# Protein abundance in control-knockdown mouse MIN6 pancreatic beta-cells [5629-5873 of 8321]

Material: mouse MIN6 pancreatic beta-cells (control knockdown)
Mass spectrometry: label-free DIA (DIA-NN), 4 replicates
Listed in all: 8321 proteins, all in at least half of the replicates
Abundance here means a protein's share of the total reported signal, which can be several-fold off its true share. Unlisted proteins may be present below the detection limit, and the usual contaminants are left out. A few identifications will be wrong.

| rank | symbol | protein id | name | share (ppm) | seen in |
| --- | --- | --- | --- | --- | --- |
| 5629 | Celf2 | A0AAA9WVX7 | CUGBP, Elav-like family member 2 | 17 | 4/4 |
| 5630 | Chd7 | A2AJK6 | Chromodomain-helicase-DNA-binding protein 7 | 17 | 4/4 |
| 5631 | Mlh1 | Q9JK91 | DNA mismatch repair protein Mlh1 | 17 | 4/4 |
| 5632 | Ell | O08856 | RNA polymerase II elongation factor ELL | 17 | 4/4 |
| 5633 | Ctu1 | Q99J10 | Cytoplasmic tRNA 2-thiolation protein 1 | 17 | 4/4 |
| 5634 | Dgkz | Q80UP3 | Diacylglycerol kinase zeta | 17 | 4/4 |
| 5635 | Prune2 | Q52KR3 | Protein prune homolog 2 | 17 | 4/4 |
| 5636 | Exosc3 | Q7TQK4 | Exosome complex component RRP40 | 17 | 4/4 |
| 5637 | Lims1 | Q99JW4 | LIM and senescent cell antigen-like-containing domain protein 1 | 17 | 4/4 |
| 5638 | Ppp1r12b | Q8BG95 | Protein phosphatase 1 regulatory subunit 12B | 17 | 4/4 |
| 5639 | C2cd4b | Q80XU5 | C2 calcium-dependent domain containing 4B | 17 | 4/4 |
| 5640 | Unk | Q8BL48 | RING finger protein unkempt homolog | 17 | 4/4 |
| 5641 | Hgh1 | Q8C3I8 | Protein HGH1 homolog | 17 | 4/4 |
| 5642 | Rbfa | Q6P3B9 | Putative ribosome-binding factor A, mitochondrial | 17 | 4/4 |
| 5643 | Cnep1r1 | Q3UJ81 | Nuclear envelope phosphatase-regulatory subunit 1 | 17 | 4/4 |
| 5644 | Ppp4r4 | Q8C0Y0 | Serine/threonine-protein phosphatase 4 regulatory subunit 4 | 17 | 4/4 |
| 5645 | Fbxo7 | Q3U7U3 | F-box only protein 7 | 17 | 4/4 |
| 5646 | Agfg2 | Q80WC7 | Arf-GAP domain and FG repeat-containing protein 2 | 17 | 4/4 |
| 5647 | Naa40 | Q8VE10 | N-alpha-acetyltransferase 40 | 17 | 4/4 |
| 5648 | Bsn | O88737 | Protein bassoon | 17 | 4/4 |
| 5649 | Clspn | Q80YR7 | Claspin | 17 | 4/4 |
| 5650 | Ccser1 | Q8C0C4 | Serine-rich coiled-coil domain-containing protein 1 | 16 | 4/4 |
| 5651 | Naf1 | Q3UMQ8 | H/ACA ribonucleoprotein complex non-core subunit NAF1 | 16 | 4/4 |
| 5652 | Psen2 | Q61144 | Presenilin-2 | 16 | 4/4 |
| 5653 | Abcb6 | Q9DC29 | ATP-binding cassette sub-family B member 6 | 16 | 4/4 |
| 5654 | Trp53i11 | Q4QQM4 | Tumor protein p53-inducible protein 11 | 16 | 4/4 |
| 5655 | Rab31 | Q921E2 | Ras-related protein Rab-31 | 16 | 4/4 |
| 5656 | Bcl7c | O08664 | B-cell CLL/lymphoma 7 protein family member C | 16 | 4/4 |
| 5657 | Pxylp1 | Q8BHA9 | 2-phosphoxylose phosphatase 1 | 16 | 4/4 |
| 5658 | St3gal1 | P54751 | CMP-N-acetylneuraminate-beta-galactosamide-alpha-2,3-sialyltransferase 1 | 16 | 4/4 |
| 5659 | Sptlc1 | O35704 | Serine palmitoyltransferase 1 | 16 | 4/4 |
| 5660 | Ino80 | Q6ZPV2 | Chromatin-remodeling ATPase INO80 | 16 | 4/4 |
| 5661 | Snrk | Q8VDU5 | SNF-related serine/threonine-protein kinase | 16 | 4/4 |
| 5662 | Fbxl17 | Q9QZN1 | F-box/LRR-repeat protein 17 | 16 | 4/4 |
| 5663 | Nde1 | Q9CZA6 | Nuclear distribution protein nudE homolog 1 | 16 | 4/4 |
| 5664 | Klhl15 | A2AAX3 | Kelch-like protein 15 | 16 | 4/4 |
| 5665 | Slc17a5 | Q8BN82 | Sialin | 16 | 4/4 |
| 5666 | Kif16b | B1AVY7 | Kinesin-like protein KIF16B | 16 | 4/4 |
| 5667 | Setx | A2AKX3 | Probable helicase senataxin | 16 | 4/4 |
| 5668 | Tagln3 | Q9R1Q8 | Transgelin-3 | 16 | 4/4 |
| 5669 | Dnajc14 | Q921R4 | DnaJ homolog subfamily C member 14 | 16 | 4/4 |
| 5670 | Stx4 | P70452 | Syntaxin-4 | 16 | 4/4 |
| 5671 | Arl14ep | Q8BIX3 | ARL14 effector protein | 16 | 4/4 |
| 5672 | Gpr180 | Q8BPS4 | Integral membrane protein GPR180 | 16 | 4/4 |
| 5673 | Zc3h7b | F8VPP8 | Zinc finger CCCH type containing 7B | 16 | 4/4 |
| 5674 | Cers6 | Q8C172 | Ceramide synthase 6 | 16 | 4/4 |
| 5675 | Rnf130 | Q8VEM1 | E3 ubiquitin-protein ligase RNF130 | 16 | 4/4 |
| 5676 | Actr10 | Q9QZB7 | Actin-related protein 10 | 16 | 4/4 |
| 5677 | Dnajb14 | Q149L6 | DnaJ homolog subfamily B member 14 | 16 | 4/4 |
| 5678 | Kat7 | A0AA74KSS6 | Histone acetyltransferase | 16 | 4/4 |
| 5679 | Myl6b | Q8CI43 | Myosin light chain 6B | 16 | 4/4 |
| 5680 | Rnf181 | Q9CY62 | E3 ubiquitin-protein ligase RNF181 | 16 | 4/4 |
| 5681 | Arhgap12 | Q8C0D4 | Rho GTPase-activating protein 12 | 16 | 4/4 |
| 5682 | Rhbdd1 | Q8BHC7 | Rhomboid-related protein 4 | 16 | 4/4 |
| 5683 | Ribc1 | Q9D0B8 | RIB43A-like with coiled-coils protein 1 | 16 | 4/4 |
| 5684 | Trmt112 | Q9DCG9 | Multifunctional methyltransferase subunit TRM112-like protein | 16 | 4/4 |
| 5685 | Retreg1 | Q8VE91 | Reticulophagy regulator 1 | 16 | 4/4 |
| 5686 | Nedd4l | Q8CFI0 | E3 ubiquitin-protein ligase NEDD4-like | 16 | 4/4 |
| 5687 | Phf8 | Q80TJ7 | Histone lysine demethylase PHF8 | 16 | 4/4 |
| 5688 | Alg12 | Q8VDB2 | Dol-P-Man:Man(7)GlcNAc(2)-PP-Dol alpha-1,6-mannosyltransferase | 16 | 4/4 |
| 5689 | Imp4 | Q8VHZ7 | U3 small nucleolar ribonucleoprotein protein IMP4 | 16 | 4/4 |
| 5690 | Snph | Q80U23 | Syntaphilin | 16 | 4/4 |
| 5691 | Clip3 | B9EHT4 | CAP-Gly domain-containing linker protein 3 | 16 | 4/4 |
| 5692 | Wdcp | A0A1Y7VJP4 | WD repeat and coiled-coil-containing protein | 16 | 4/4 |
| 5693 | Wbp2 | P97765 | WW domain-binding protein 2 | 16 | 4/4 |
| 5694 | Stbd1 | Q8C7E7 | Starch-binding domain-containing protein 1 | 16 | 4/4 |
| 5695 | Tent4b | Q68ED3 | Terminal nucleotidyltransferase 4B | 16 | 4/4 |
| 5696 | Lipt2 | Q9D009 | Octanoyl-[acyl-carrier-protein]:protein N-octanoyltransferase LIPT2, mitochondrial | 16 | 4/4 |
| 5697 | Wdr47 | Q8CGF6 | WD repeat-containing protein 47 | 16 | 4/4 |
| 5698 | Zmat1 | Q3V0C1 | Zinc finger matrin-type protein 1 | 16 | 4/4 |
| 5699 | Ndufaf1 | Q9CWX2 | Complex I intermediate-associated protein 30, mitochondrial | 16 | 4/4 |
| 5700 | Dtd2 | Q8BHA3 | D-aminoacyl-tRNA deacylase 2 | 16 | 4/4 |
| 5701 | Hepacam2 | Q4VAH7 | HEPACAM family member 2 | 16 | 4/4 |
| 5702 | Taf4 | A0A2I3BPN6 | TATA-box binding protein associated factor 4 | 16 | 4/4 |
| 5703 | Brd3 | Q8K2F0 | Bromodomain-containing protein 3 | 16 | 4/4 |
| 5704 | Lrp6 | O88572 | Low-density lipoprotein receptor-related protein 6 | 16 | 4/4 |
| 5705 | Fbxl16 | A2RT62 | F-box/LRR-repeat protein 16 | 16 | 4/4 |
| 5706 | Mtf2 | Q02395 | Metal-response element-binding transcription factor 2 | 16 | 4/4 |
| 5707 | Disp2 | Q8CIP5 | Protein dispatched homolog 2 | 16 | 4/4 |
| 5708 | Alkbh7 | Q9D6Z0 | Alpha-ketoglutarate-dependent dioxygenase alkB homolog 7, mitochondrial | 16 | 4/4 |
| 5709 | Lzic | Q8K3C3 | Protein LZIC | 16 | 4/4 |
| 5710 | Ppp2r5e | Q61151 | Serine/threonine-protein phosphatase 2A 56 kDa regulatory subunit epsilon isoform | 16 | 4/4 |
| 5711 | N4bp1 | Q6A037 | NEDD4-binding protein 1 | 16 | 4/4 |
| 5712 | Wnk2 | Q3UH66 | Serine/threonine-protein kinase WNK2 | 16 | 3/4 |
| 5713 | Def8 | Q99J78 | Differentially expressed in FDCP 8 | 16 | 4/4 |
| 5714 | St3gal6 | Q8VIB3 | Type 2 lactosamine alpha-2,3-sialyltransferase | 16 | 4/4 |
| 5715 | Naa30 | Q8CES0 | N-alpha-acetyltransferase 30 | 16 | 4/4 |
| 5716 | Atp1b2 | P14231 | Sodium/potassium-transporting ATPase subunit beta-2 | 16 | 4/4 |
| 5717 | Atad5 | Q4QY64 | ATPase family AAA domain-containing protein 5 | 16 | 4/4 |
| 5718 | Slc2a5 | Q9WV38 | Solute carrier family 2, facilitated glucose transporter member 5 | 16 | 3/4 |
| 5719 | Eif1a | Q60872 | Eukaryotic translation initiation factor 1A | 16 | 4/4 |
| 5720 | Poglut3 | G5E897 | Protein O-glucosyltransferase 3 | 16 | 4/4 |
| 5721 | Dusp3 | Q9D7X3 | Dual specificity protein phosphatase 3 | 16 | 4/4 |
| 5722 | Glyctk | A0A0R4J1H2 | Glycerate kinase | 16 | 4/4 |
| 5723 | Gon4l | Q9DB00 | GON-4-like protein | 16 | 4/4 |
| 5724 | Samd4b | G5E8A7 | Sterile alpha motif domain containing 4B | 16 | 4/4 |
| 5725 | Ccdc12 | Q8R344 | Coiled-coil domain-containing protein 12 | 16 | 4/4 |
| 5726 | R3hcc1 | Q8BSI6 | R3H and coiled-coil domain-containing protein 1 | 16 | 4/4 |
| 5727 | Tex2 | Q6ZPJ0 | Testis-expressed protein 2 | 16 | 4/4 |
| 5728 | Rfx1 | P48377 | MHC class II regulatory factor RFX1 | 16 | 4/4 |
| 5729 | Ttc28 | Q80XJ3 | Tetratricopeptide repeat protein 28 | 16 | 4/4 |
| 5730 | Pqbp1 | Q91VJ5 | Polyglutamine-binding protein 1 | 16 | 4/4 |
| 5731 | Ano8 | Q6PB70 | Anoctamin-8 | 16 | 4/4 |
| 5732 | Atpsckmt | Q9D1Z3 | ATP synthase subunit C lysine N-methyltransferase | 16 | 4/4 |
| 5733 | Sike1 | Q9CPR7 | Suppressor of IKBKE 1 | 16 | 4/4 |
| 5734 | Mtif3 | Q9CZD5 | Translation initiation factor IF-3, mitochondrial | 16 | 4/4 |
| 5735 | Tmem120a | Q8C1E7 | Transmembrane protein 120A | 16 | 4/4 |
| 5736 | Kctd10 | Q922M3 | BTB/POZ domain-containing adapter for CUL3-mediated RhoA degradation protein 3 | 16 | 4/4 |
| 5737 | Rbck1 | Q9WUB0 | RanBP-type and C3HC4-type zinc finger-containing protein 1 | 16 | 4/4 |
| 5738 | Qtrt1 | Q9JMA2 | Queuine tRNA-ribosyltransferase catalytic subunit 1 | 16 | 4/4 |
| 5739 | Klhl29 | Q80T74 | Kelch-like protein 29 | 16 | 4/4 |
| 5740 | Aifm2 | Q8BUE4 | Ferroptosis suppressor protein 1 | 16 | 4/4 |
| 5741 | Slc36a1 | Q8K4D3 | Proton-coupled amino acid transporter 1 | 16 | 4/4 |
| 5742 | Ift46 | Q9DB07 | Intraflagellar transport protein 46 homolog | 16 | 4/4 |
| 5743 | Akap1 | O08715 | A-kinase anchor protein 1, mitochondrial | 16 | 4/4 |
| 5744 | Senp3 | Q9EP97 | Sentrin-specific protease 3 | 16 | 4/4 |
| 5745 | Chn1 | Q91V57 | N-chimaerin | 16 | 4/4 |
| 5746 | Celf4 | Q7TSY6 | CUGBP Elav-like family member 4 | 16 | 4/4 |
| 5747 | Synj1 | Q8CHC4 | Synaptojanin-1 | 16 | 4/4 |
| 5748 | Ephb2 | P54763 | Ephrin type-B receptor 2 | 16 | 4/4 |
| 5749 | Samd8 | Q9DA37 | Sphingomyelin synthase-related protein 1 | 16 | 4/4 |
| 5750 | Hdhd3 | Q9CYW4 | Haloacid dehalogenase-like hydrolase domain-containing protein 3 | 16 | 4/4 |
| 5751 | Mapk8ip1 | Q9WVI9 | C-Jun-amino-terminal kinase-interacting protein 1 | 16 | 4/4 |
| 5752 | Pole2 | O54956 | DNA polymerase epsilon subunit 2 | 16 | 4/4 |
| 5753 | Tmem39a | Q9CYC3 | Transmembrane protein 39A | 16 | 4/4 |
| 5754 | Pcmtd2 | Q8BHD8 | Protein-L-isoaspartate O-methyltransferase domain-containing protein 2 | 16 | 4/4 |
| 5755 | Chid1 | Q922Q9 | Chitinase domain-containing protein 1 | 16 | 4/4 |
| 5756 | Imp3 | Q921Y2 | U3 small nucleolar ribonucleoprotein protein IMP3 | 16 | 4/4 |
| 5757 | S100a13 | P97352 | Protein S100-A13 | 16 | 4/4 |
| 5758 | Rnf19a | P50636 | E3 ubiquitin-protein ligase RNF19A | 16 | 4/4 |
| 5759 | Ankrd54 | Q91WK7 | Ankyrin repeat domain-containing protein 54 | 16 | 4/4 |
| 5760 | Nfyc | P70353 | Nuclear transcription factor Y subunit gamma | 16 | 4/4 |
| 5761 | Togaram1 | A0A1Y7VLS3 | TOG array regulator of axonemal microtubules 1 | 16 | 4/4 |
| 5762 | Pop7 | Q9DCH2 | Ribonuclease P protein subunit p20 | 16 | 4/4 |
| 5763 | Pwp1 | Q99LL5 | Periodic tryptophan protein 1 homolog | 16 | 4/4 |
| 5764 | Dpy19l1 | A6X919 | Protein C-mannosyl-transferase DPY19L1 | 16 | 4/4 |
| 5765 | Tasp1 | Q8R1G1 | Threonine aspartase 1 | 16 | 4/4 |
| 5766 | Paat | Q9D2Q3 | ATPase PAAT | 16 | 4/4 |
| 5767 | Gm27029 | A2A4P3 | Predicted gene, 27029 | 16 | 4/4 |
| 5768 | B3galt2 | O54905 | Beta-1,3-galactosyltransferase 2 | 16 | 4/4 |
| 5769 | Tnfrsf1a | P25118 | Tumor necrosis factor receptor superfamily member 1A | 16 | 4/4 |
| 5770 | Atp1a3 | Q6PIC6 | Sodium/potassium-transporting ATPase subunit alpha-3 | 16 | 4/4 |
| 5771 | Atpaf2 | Q91YY4 | ATP synthase mitochondrial F1 complex assembly factor 2 | 16 | 4/4 |
| 5772 | Ints11 | Q9CWS4 | Integrator complex subunit 11 | 16 | 4/4 |
| 5773 | Vps18 | Q8R307 | Vacuolar protein sorting-associated protein 18 homolog | 16 | 4/4 |
| 5774 | Ifrd1 | P19182 | Interferon-related developmental regulator 1 | 15 | 4/4 |
| 5775 | Yars2 | Q8BYL4 | Tyrosine--tRNA ligase, mitochondrial | 15 | 4/4 |
| 5776 | Tmem63a | Q91YT8 | Mechanosensitive cation channel TMEM63A | 15 | 4/4 |
| 5777 | Pcdhb14 | Q6PB90 | Protocadherin beta-14 | 15 | 4/4 |
| 5778 | Leng8 | Q8CBY3 | Leukocyte receptor cluster member 8 homolog | 15 | 4/4 |
| 5779 | Jmjd1c | Q69ZK6 | Probable JmjC domain-containing histone demethylation protein 2C | 15 | 4/4 |
| 5780 | Cib1 | Q9Z0F4 | Calcium and integrin-binding protein 1 | 15 | 4/4 |
| 5781 | Alkbh3 | Q8K1E6 | Alpha-ketoglutarate-dependent dioxygenase alkB homolog 3 | 15 | 4/4 |
| 5782 | Wdr76 | A6PWY4 | WD repeat-containing protein 76 | 15 | 4/4 |
| 5783 | Abhd11 | Q8K4F5 | sn-1-specific diacylglycerol lipase ABHD11 | 15 | 4/4 |
| 5784 | Adamts5 | Q9R001 | A disintegrin and metalloproteinase with thrombospondin motifs 5 | 15 | 4/4 |
| 5785 | Aspm | Q8CJ27 | Abnormal spindle-like microcephaly-associated protein homolog | 15 | 4/4 |
| 5786 | Kti12 | Q9D1R2 | Protein KTI12 homolog | 15 | 4/4 |
| 5787 | Farp2 | Q91VS8 | FERM, ARHGEF and pleckstrin domain-containing protein 2 | 15 | 4/4 |
| 5788 | Zmat2 | Q9CPW7 | Zinc finger matrin-type protein 2 | 15 | 4/4 |
| 5789 | Phyhip | Q8K0S0 | Phytanoyl-CoA hydroxylase-interacting protein | 15 | 4/4 |
| 5790 | Tmem168 | Q91VX9 | Transmembrane protein 168 | 15 | 4/4 |
| 5791 | Kctd6 | Q8BNL5 | BTB/POZ domain-containing protein KCTD6 | 15 | 4/4 |
| 5792 | Rad18 | Q9QXK2 | E3 ubiquitin-protein ligase RAD18 | 15 | 4/4 |
| 5793 | Rsph9 | Q9D9V4 | Radial spoke head protein 9 homolog | 15 | 4/4 |
| 5794 | Sfswap | Q3USH5 | Splicing factor, suppressor of white-apricot homolog | 15 | 4/4 |
| 5795 | Cep57 | Q8CEE0 | Centrosomal protein of 57 kDa | 15 | 4/4 |
| 5796 | Raph1 | F2Z3U3 | Ras association (RalGDS/AF-6) and pleckstrin homology domains 1 | 15 | 4/4 |
| 5797 | Frmd6 | Q8C0V9 | FERM domain-containing protein 6 | 15 | 4/4 |
| 5798 | Dnajc19 | Q9CQV7 | Mitochondrial import inner membrane translocase subunit TIM14 | 15 | 4/4 |
| 5799 | Pnpo | Q91XF0 | Pyridoxine-5'-phosphate oxidase | 15 | 4/4 |
| 5800 | Rhox4b | Q2MDF8 | Reproductive homeobox 4F | 15 | 4/4 |
| 5801 | Rfk | Q8CFV9 | Riboflavin kinase | 15 | 4/4 |
| 5802 | Pcif1 | P59114 | mRNA (2'-O-methyladenosine-N(6)-)-methyltransferase | 15 | 4/4 |
| 5803 | Gigyf1 | Q99MR1 | GRB10-interacting GYF protein 1 | 15 | 4/4 |
| 5804 | Eif2b1 | Q99LC8 | Translation initiation factor eIF2B subunit alpha | 15 | 4/4 |
| 5805 | Pex5 | O09012 | Peroxisomal targeting signal 1 receptor | 15 | 4/4 |
| 5806 | Tceal9 | Q9DD24 | Transcription elongation factor A protein-like 9 | 15 | 4/4 |
| 5807 | Mrps11 | Q9DCA2 | Small ribosomal subunit protein uS11m | 15 | 4/4 |
| 5808 | Ttc7a | Q8BGB2 | Tetratricopeptide repeat protein 7A | 15 | 4/4 |
| 5809 | Ap1m2 | Q9WVP1 | AP-1 complex subunit mu-2 | 15 | 4/4 |
| 5810 | Cep120 | Q7TSG1 | Centrosomal protein of 120 kDa | 15 | 4/4 |
| 5811 | Chd6 | A3KFM7 | Chromodomain-helicase-DNA-binding protein 6 | 15 | 4/4 |
| 5812 | Acy1 | A0A0R4J050 | N-acyl-aliphatic-L-amino acid amidohydrolase | 15 | 4/4 |
| 5813 | Rab36 | Q8CAM5 | Ras-related protein Rab-36 | 15 | 4/4 |
| 5814 | Syf2 | Q9D198 | Pre-mRNA-splicing factor SYF2 | 15 | 4/4 |
| 5815 | Sirt3 | Q8R104 | NAD-dependent protein deacetylase sirtuin-3 | 15 | 4/4 |
| 5816 | Mtg1 | Q8R2R6 | Mitochondrial ribosome-associated GTPase 1 | 15 | 4/4 |
| 5817 | Pomt1 | Q8R2R1 | Protein O-mannosyl-transferase 1 | 15 | 4/4 |
| 5818 | Tanc2 | A2A690 | Protein TANC2 | 15 | 4/4 |
| 5819 | Nrbf2 | Q8VCQ3 | Nuclear receptor-binding factor 2 | 15 | 4/4 |
| 5820 | Hspb8 | Q9JK92 | Heat shock protein beta-8 | 15 | 4/4 |
| 5821 | Slc23a2 | Q9EPR4 | Solute carrier family 23 member 2 | 15 | 4/4 |
| 5822 | Tmem260 | Q8BMD6 | Protein O-mannosyl-transferase TMEM260 | 15 | 4/4 |
| 5823 | St7 | Q99M96 | Suppressor of tumorigenicity 7 protein | 15 | 4/4 |
| 5824 | Tfb2m | Q3TL26 | Dimethyladenosine transferase 2, mitochondrial | 15 | 4/4 |
| 5825 | Sh2b1 | Q91ZM2 | SH2B adapter protein 1 | 15 | 4/4 |
| 5826 | Cenpt | Q3TJM4 | Centromere protein T | 15 | 4/4 |
| 5827 | Osbpl7 | A2A716 | Oxysterol-binding protein | 15 | 4/4 |
| 5828 | Dsc2 | P55292 | Desmocollin-2 | 15 | 4/4 |
| 5829 | Nmi | O35309 | N-myc-interactor | 15 | 4/4 |
| 5830 | Znf24 | Q91VN1 | Zinc finger protein 24 | 15 | 4/4 |
| 5831 | Ppan | Q91YU8 | Suppressor of SWI4 1 homolog | 15 | 4/4 |
| 5832 | Megf8 | P60882 | Multiple epidermal growth factor-like domains protein 8 | 15 | 4/4 |
| 5833 | Mid1ip1 | Q9CQ20 | Mid1-interacting protein 1 | 15 | 4/4 |
| 5834 | Anapc10 | Q8K2H6 | Anaphase-promoting complex subunit 10 | 15 | 4/4 |
| 5835 | Spry2 | Q9QXV8 | Protein sprouty homolog 2 | 15 | 4/4 |
| 5836 | Traf3 | Q60803 | TNF receptor-associated factor 3 | 15 | 4/4 |
| 5837 | Kdelr3 | Q8R1L4 | ER lumen protein-retaining receptor 3 | 15 | 4/4 |
| 5838 | Cwf19l2 | Q8BG79 | CWF19-like protein 2 | 15 | 4/4 |
| 5839 | Pola2 | P33611 | DNA polymerase alpha subunit B | 15 | 4/4 |
| 5840 | Zgpat | Q8VDM1 | Zinc finger CCCH-type with G patch domain-containing protein | 15 | 4/4 |
| 5841 | Cep192 | E9Q4Y4 | Centrosomal protein 192 | 15 | 4/4 |
| 5842 | 2310022A10Rik | G5E8E3 | RIKEN cDNA 2310022A10 gene | 15 | 4/4 |
| 5843 | Exosc1 | Q9DAA6 | Exosome complex component CSL4 | 15 | 4/4 |
| 5844 | Eeig1 | Q78T81 | Early estrogen-induced gene 1 protein | 15 | 4/4 |
| 5845 | Als2 | Q920R0 | Alsin | 15 | 4/4 |
| 5846 | Dagla | Q6WQJ1 | Diacylglycerol lipase-alpha | 15 | 4/4 |
| 5847 | Aamdc | Q8R0P4 | Mth938 domain-containing protein | 15 | 4/4 |
| 5848 | Stard5 | Q9EPQ7 | StAR-related lipid transfer protein 5 | 15 | 4/4 |
| 5849 | Dlg4 | Q62108 | Disks large homolog 4 | 15 | 4/4 |
| 5850 | Ankrd10 | Q99LW0 | Ankyrin repeat domain-containing protein 10 | 15 | 4/4 |
| 5851 | Shkbp1 | Q6P7W2 | SH3KBP1-binding protein 1 | 15 | 4/4 |
| 5852 | Dlg3 | P70175 | Disks large homolog 3 | 15 | 4/4 |
| 5853 | Ikbkb | O88351 | Inhibitor of nuclear factor kappa-B kinase subunit beta | 15 | 4/4 |
| 5854 | Plod2 | E9Q718 | procollagen-lysine 5-dioxygenase | 15 | 4/4 |
| 5855 | Kdm2b | Q6P1G2 | Lysine-specific demethylase 2B | 15 | 4/4 |
| 5856 | Usp42 | B2RQC2 | Ubiquitin carboxyl-terminal hydrolase 42 | 15 | 4/4 |
| 5857 | Bicd2 | Q921C5 | Protein bicaudal D homolog 2 | 15 | 4/4 |
| 5858 | Vmp1 | Q99KU0 | Vacuole membrane protein 1 | 15 | 4/4 |
| 5859 | Ttc8 | Q8VD72 | Tetratricopeptide repeat protein 8 | 15 | 4/4 |
| 5860 | Klhl25 | Q8R2P1 | Kelch-like protein 25 | 15 | 4/4 |
| 5861 | Strn4 | P58404 | Striatin-4 | 15 | 4/4 |
| 5862 | Gabpa | Q00422 | GA-binding protein alpha chain | 15 | 4/4 |
| 5863 | Atp11a | P98197 | Phospholipid-transporting ATPase IH | 15 | 4/4 |
| 5864 | L1cam | P11627 | Neural cell adhesion molecule L1 | 15 | 4/4 |
| 5865 | Tti2 | Q8BGV4 | TELO2-interacting protein 2 | 15 | 4/4 |
| 5866 | Dcaf7 | P61963 | DDB1- and CUL4-associated factor 7 | 15 | 4/4 |
| 5867 | Polg2 | Q9QZM2 | DNA polymerase subunit gamma-2 | 15 | 4/4 |
| 5868 | QNG1 | G3X8U3 | Queuosine 5'-phosphate N-glycosylase/hydrolase | 15 | 4/4 |
| 5869 | Sp2 | Q9D2H6 | Transcription factor Sp2 | 15 | 4/4 |
| 5870 | Impact | O55091 | Protein IMPACT | 15 | 4/4 |
| 5871 | Sh3bp5l | Q99LH9 | SH3 domain-binding protein 5-like | 15 | 4/4 |
| 5872 | Focad | A2AKG8 | Focadhesin | 15 | 4/4 |
| 5873 | Mfsd6 | Q8CBH5 | Major facilitator superfamily domain-containing protein 6 | 15 | 4/4 |